# Proximity labelling of C-terminally BirA-tagged PAX3-FOXO1 versus BirA alone in human HEK293T cells (1 to 190 of 381)

PAX3-FOXO1 is the chimeric transcription factor that drives fusion-positive (alveolar) rhabdomyosarcoma. In this experiment, BirA biotin ligase was attached to the C-terminus of the fusion protein and expressed transiently in HEK293T cells given biotin. Proteins biotinylated in its vicinity were isolated with streptavidin and compared with those labelled by BirA alone.

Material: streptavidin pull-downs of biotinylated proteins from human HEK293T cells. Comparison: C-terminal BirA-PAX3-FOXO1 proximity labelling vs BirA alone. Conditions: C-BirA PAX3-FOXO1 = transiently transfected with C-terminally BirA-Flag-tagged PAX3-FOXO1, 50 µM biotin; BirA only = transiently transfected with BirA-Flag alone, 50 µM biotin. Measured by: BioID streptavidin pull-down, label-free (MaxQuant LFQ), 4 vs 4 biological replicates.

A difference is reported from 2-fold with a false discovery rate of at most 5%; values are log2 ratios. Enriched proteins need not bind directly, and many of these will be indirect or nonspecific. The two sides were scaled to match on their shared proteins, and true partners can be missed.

Of 1543 proteins tested, 381 were enriched.

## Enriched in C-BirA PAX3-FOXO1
gene	log2 fold change	consistent replicates
TCF20	+7.5	4/4
NCOA2	+7.0	4/4
JMJD1C	+6.7	4/4
NCOA3	+6.4	4/4
NCOR2	+6.3	4/4
MAML1	+5.9	4/4
KDM2B	+5.8	4/4
CHD7	+5.7	4/4
BCOR	+5.1	4/4
TLE3	+4.9	4/4
MIDEAS	+4.8	4/4
DCAF7	+4.7	4/4
PLK1	+4.5	4/4
UBN2	+4.5	4/4
PCGF1	+4.4	4/4
ZBTB33	+4.3	4/4
FOXK1	+4.1	4/4
TLE1	+4.0	4/4
ACTL6A	+4.0	4/4
NCOA6	+3.9	4/4
TOP2B	+3.8	4/4
SMARCA4	+3.7	4/4
NKX2-5	+3.7	4/4
FOXK2	+3.7	4/4
XRCC5	+3.6	4/4
BAZ1A	+3.6	4/4
UBTF	+3.5	4/4
MCCC1	+3.5	4/4
MCCC2	+3.5	4/4
PCCB	+3.5	4/4
SMARCC1	+3.4	4/4
RNF2	+3.4	4/4
SPEN	+3.3	4/4
NFIA	+3.2	4/4
ZNF512B	+3.2	4/4
NCOR1	+3.1	4/4
GSE1	+3.1	4/4
RBM14	+3.1	4/4
XRCC6	+3.1	4/4
SRCAP	+3.1	4/4
HMGA2	+3.1	4/4
ARID3A	+3.0	4/4
RBM5	+3.0	4/4
LENG8	+3.0	4/4
ACACA	+3.0	4/4
ARID3B	+3.0	4/4
ESS2	+3.0	4/4
LRIF1	+3.0	4/4
GPS2	+3.0	4/4
LIN54	+2.9	4/4
ZNF281	+2.9	4/4
QSER1	+2.8	4/4
WDR33	+2.8	4/4
HSD17B10	+2.8	4/4
CENPV	+2.8	4/4
RFC1	+2.8	4/4
YEATS2	+2.7	4/4
PC	+2.7	4/4
RUVBL1	+2.7	4/4
KIF7	+2.7	4/4
ZNF326	+2.7	4/4
LIG3	+2.6	4/4
KMT2A	+2.6	4/4
ZNF503	+2.6	4/4
PARP1	+2.6	4/4
UHRF1	+2.6	4/4
BAZ1B	+2.6	4/4
RBM27	+2.5	4/4
RUVBL2	+2.5	4/4
ASH2L	+2.5	4/4
SSRP1	+2.5	4/4
LIN9	+2.5	4/4
CHD1L	+2.4	4/4
JUN	+2.4	4/4
PHF21A	+2.4	4/4
HOXB9	+2.4	4/4
AGO2	+2.3	4/4
SLU7	+2.3	4/4
ZNF644	+2.3	4/4
CBX5	+2.3	4/4
MECP2	+2.3	4/4
RNF8	+2.3	4/4
KDM1A	+2.3	4/4
CRKL	+2.3	4/4
HMGN2	+2.3	4/4
NCOA5	+2.3	4/4
HNRNPH3	+2.2	4/4
H2AC6/H2AC25/H2AC4	+2.2	4/4
MCM10	+2.2	4/4
TOP2A	+2.2	4/4
CRK	+2.2	4/4
KAT5	+2.2	4/4
MACROH2A2	+2.2	4/4
POLH	+2.2	4/4
MTA1	+2.2	4/4
CPSF7	+2.2	4/4

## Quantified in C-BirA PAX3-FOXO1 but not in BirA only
gene	replicates detected
HOXD13	4/4
RREB1	4/4
CIC	4/4
TRPS1	4/4
KMT2C	4/4
PRR12	4/4
SALL1	4/4
KMT2D	4/4
TLE4	4/4
ARNT	4/4
SATB2	4/4
PITX1	4/4
GATA4	4/4
ALX1	4/4
CREB1	4/4
MITF	4/4
MORC4	4/4
TET2	4/4
FBRSL1	4/4
CREB5	4/4
C15orf39	4/4
CECR2	4/4
BAZ2A	4/4
CCDC77	4/4
PATZ1	4/4
C5orf24	4/4
MECOM	4/4
MED15	4/4
SMARCB1	4/4
SUMO4/SUMO2/SUMO3	4/4
SMARCD2	4/4
DPF2	4/4
BICRA	4/4
POMGNT2	4/4
MED12	4/4
PHIP	4/4
SMARCC2	4/4
HOXD11	4/4
ZBTB9	4/4
ZMIZ1	4/4
MGME1	4/4
RBM48	4/4
SUPT20H	4/4
HOXC11	4/4
CYLD	4/4
PHF14	4/4
TUBB2B/TUBB2A	4/4
LSM4	4/4
AHDC1	4/4
GATA6	4/4
SGF29	4/4
RBM15B	4/4
LDB1	4/4
FAM83H	4/4
COA7	4/4
DOT1L	4/4
MED8	4/4
SSBP3	4/4
SP9	4/4
MED20	4/4
BPTF	4/4
NFATC1	4/4
KAT14	4/4
TRAP1	4/4
ZEB2	4/4
KAT6A	4/4
ETV3	4/4
EPC1	4/4
HOXC13	4/4
PYGO2	4/4
CDK2AP1/CDK2AP2	4/4
SMARCA2	4/4
DNAJC10	4/4
RFX1	4/4
BCORL1	4/4
MLLT6	4/4
SIX4	4/4
RAD54L2	4/4
RESF1	4/4
RAVER2	4/4
SMARCA1	4/4
PRDM16	4/4
CDC40	4/4
HOXD3	4/4
HDAC3	4/4
ZNF217	4/4
PRDX3	4/4
MED22	4/4
RBL1	4/4
MBD1	4/4
TXNDC5	4/4
TOP3A	4/4
PAGR1	4/4
TWNK	4/4

Among the top enriched proteins are the mSWI/SNF (BAF) subunits SMARCA4 (BRG1) and ACTL6A, alongside nuclear receptor coactivators, the corepressors NCOR2 and BCOR, and TLE corepressors. This fits the idea that the fusion protein sits close to BAF chromatin-remodelling complexes. The bait was overexpressed in a non-muscle cell line, and proximity does not by itself demonstrate stable complex membership.